Homo sapiens Forkhead box protein C2 (FOXC2)

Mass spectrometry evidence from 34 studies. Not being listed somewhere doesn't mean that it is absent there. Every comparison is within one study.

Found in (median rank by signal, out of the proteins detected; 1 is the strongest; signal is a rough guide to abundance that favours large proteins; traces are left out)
- kidney organoids: rank 730 of 3500 (1 study)
- aortic smooth muscle cells: rank 2200 of 5300 (1 study)
- 1321N1 cells: rank 4300 of 11000 (1 study)
- NCI-H2030 cells: rank 2900 of 5000 (1 study)
- pericytes (Homo sapiens with Severe acute respiratory syndrome coronavirus 2): rank 3400 of 6500 (1 study)
- pericytes (Homo sapiens with Human immunodeficiency virus 1 with Severe acute respiratory syndrome coronavirus 2): rank 3400 of 6500 (1 study)
- pericytes: rank 3600 of 6500 (1 study)
- Hs 578T cells: rank 3500 of 5800 (1 study)
- IMR-90 cells: rank 4200 of 7500 (1 study)
- LPS141 cells: rank 4000 of 6600 (1 study)
- HUVEC-CS cells: rank 3900 of 5900 (1 study)
- OVCAR-3 cells: rank 4400 of 7300 (1 study)
- kidney tubular epithelial cells: rank 5100 of 9200 (1 study)
- umbilical vein endothelial cells: rank 4400 of 6700 (1 study)
- hTERT RPE-1 cells: rank 5000 of 7800 (2 studies, 4300 to 5700)
- KYSE-270 cells: rank 5500 of 8300 (1 study)
- HT-1080 cells: rank 5900 of 8900 (1 study)

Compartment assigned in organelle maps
- nucleus: NCI-H1568 cells, SGBS preadipocytes

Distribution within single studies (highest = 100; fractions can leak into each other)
- PH5CH hepatocytes 100, HLF cells 54, HLE cells 38, SNU-182 cells 18, down to HepG2 cells 3
- PH5CM-LTb1 cells 100, PH5CH-LTm cells 70, PH5CH cells 50, HLF cells 27, down to HepG2 cells 1

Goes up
- iPSC-derived endothelial cells (day 21) vs undifferentiated iPSCs, in human iPSC-derived endothelial cells vs human induced pluripotent stem cells: 6.3× (n=3)
- chronic BRAF-inhibitor resistant vs parental, both DMSO-treated, in human K029A melanoma cells: 5.3× (n=3)
- pitavastatin plus GGPP vs pitavastatin alone, in BRAF-inhibitor resistant cells, in human K029A melanoma cells: 1.4× (n=3)

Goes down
- 6 Gy irradiation (48 h) vs untreated, in PBRM1 knockout cells, in human 1BR3-hTERT immortalized fibroblasts: 2.4× (n=2)
- replicative senescent vs proliferative, in NP-40-soluble fraction of human IMR90 lung fibroblasts: 1.6× (n=4)
- replicative senescent vs proliferative, both ATP-supplemented, in NP-40-soluble fraction of human IMR90 lung fibroblasts: 2.2× (n=4)
- replicative senescent vs proliferative, in total lysate of human IMR90 lung fibroblasts: 2.4× (n=4)
- Inflachromene (5 days) vs untreated, in proliferative early-passage human IMR90 lung fibroblasts: 2.9× (n=3)
- DMAG-17 (3 days) vs untreated, in proliferative early-passage human IMR90 lung fibroblasts: 5.1× (n=3)
- serum starvation (0.01% FBS, 1 day) vs complete medium, in proliferative early-passage human IMR90 lung fibroblasts: 2.1× (n=3)
- replicative senescence vs proliferative cells, in human IMR90 lung fibroblasts: 1.7× (n=4)
- replicative senescence vs proliferative, in human IMR90 lung fibroblasts: 1.5× (n=4)
- pitavastatin (24 h) vs DMSO, in BRAF-inhibitor resistant cells, in human K029A melanoma cells: 1.6× (n=3)
- PRLX-93936 (500 nM, 10 h) vs DMSO, in human PANC-1 pancreatic cancer cells: 1.8× (n=3)
- RMC-7977 (168 h) vs DMSO, in human PANC-1 pancreatic cancer cells: 2.2× (n=3)
- TBXT-inhibiting DARPin D4 vs control DARPin E3_5, both with non-targeting sgRNA, in human UM-Chor1 chordoma cells expressing Cas9: 5.1× (n=3)
- TBXT-inhibiting DARPin D4 vs control DARPin E3_5, both with IGFBP3 knockout, in human UM-Chor1 chordoma cells expressing Cas9: quantified only in IGFBP3 KO (n=3)

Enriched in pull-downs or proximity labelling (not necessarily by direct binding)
- TurboID-HMGB2 pull-down vs nuclear-localized TurboID control, in streptavidin pull-downs of biotinylated proteins from human A375 melanoma cells expressing TurboID-HMGB2 vs streptavidin pull-downs of biotinylated proteins from human A375 melanoma cells expressing nuclear-localized TurboID: 2.3× (n=3)
- EYA4-APEX vs cytosolic APEX, in APEX proximity-labelling streptavidin pull-downs from human HEK293 cells expressing mu-opioid receptor: 5.6× (n=3)

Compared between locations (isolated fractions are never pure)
- HepG2 cells vs PH5CH hepatocytes, in Homo sapiens: 35× lower (n=3)
- HLE cells vs PH5CH hepatocytes, in Homo sapiens: 2.3× lower (n=3)

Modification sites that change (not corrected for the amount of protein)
- S215 phosphorylation (Q99958): 10% serum (10 min) vs untreated, in human cardiac myocytes (HCM) in culture: 3.8× lower (n=4)
- S215 phosphorylation (Q99958): DYRK1B-SFB overexpression (doxycycline, 36 h) vs DYRK1B control line, in human RPE1 epithelial cells: 1.9× lower (n=2)
- S219 phosphorylation (Q99958): USP7 inhibitor (2 h) vs untreated, in human retinal pigment epithelial cells: 1.5× lower (n=3)
- S219 phosphorylation (Q99958): DYRK1B-SFB overexpression (doxycycline, 36 h) vs DYRK1B control line, in human RPE1 epithelial cells: 1.6× lower (n=2)
- S219 phosphorylation (Q99958): DYRK1A(WT)-SFB overexpression vs parental, in human RPE-1 retinal pigment epithelial cells: 1.8× lower (n=4)
- S219 phosphorylation (Q99958): kinase-dead DYRK1A(K188R)-SFB vs wild-type DYRK1A-SFB overexpression, in human RPE-1 retinal pigment epithelial cells: 1.5× higher (n=4)
- S219 phosphorylation (Q99958): 2 µM rosiglitazone vs solvent control, in differentiated human SGBS adipocytes at day 12: 4.1× lower (n=4)
- S219 phosphorylation (Q99958): differentiated adipocytes (solvent) vs preadipocytes, in differentiated human SGBS adipocytes at day 12 vs human SGBS preadipocytes: 1.7× lower (n=4)
- S232 phosphorylation (Q99958): okadaic acid vs untreated, in human retinal pigment epithelial cells: 1.3× lower (n=3)
- S232 phosphorylation (Q99958): DYRK1B-SFB overexpression (doxycycline, 36 h) vs DYRK1B control line, in human RPE1 epithelial cells: 1.4× lower (n=2)
- S235 phosphorylation (Q99958): DYRK1B-SFB overexpression (doxycycline, 36 h) vs DYRK1B control line, in human RPE1 epithelial cells: 1.6× lower (n=2)
- S240 phosphorylation (Q99958): DYRK1B-SFB overexpression (doxycycline, 36 h) vs DYRK1B control line, in human RPE1 epithelial cells: 1.5× lower (n=2)
- S281 phosphorylation (Q99958): okadaic acid vs untreated, in human retinal pigment epithelial cells: 1.3× lower (n=3)
- S281 phosphorylation (Q99958): differentiated adipocytes (solvent) vs preadipocytes, in differentiated human SGBS adipocytes at day 12 vs human SGBS preadipocytes: 6.1× lower (n=4)
- S288 phosphorylation (Q99958): 10% serum (10 min) vs untreated, in human cardiac myocytes (HCM) in culture: 1.9× higher (n=4)
- S288 phosphorylation (Q99958): DYRK1A(WT)-SFB overexpression vs parental, in human RPE-1 retinal pigment epithelial cells: 1.8× lower (n=4)
- S288 phosphorylation (Q99958): kinase-dead DYRK1A(K188R)-SFB vs wild-type DYRK1A-SFB overexpression, in human RPE-1 retinal pigment epithelial cells: 1.4× higher (n=4)
- T197 phosphorylation (Q99958): vvDD-IL2 vaccinia virus infection vs mock, in human PANC-1 pancreatic carcinoma cells: 1.5× lower (n=4)
- T280 phosphorylation (Q99958): USP7 inhibitor (4 h) vs untreated, in human retinal pigment epithelial cells: 1.5× lower (n=2)
- T280 phosphorylation (Q99958): okadaic acid vs untreated, in human retinal pigment epithelial cells: 1.7× lower (n=3)
- T280 phosphorylation (Q99958): DYRK1B-SFB overexpression (doxycycline, 36 h) vs DYRK1B control line, in human RPE1 epithelial cells: 1.4× lower (n=2)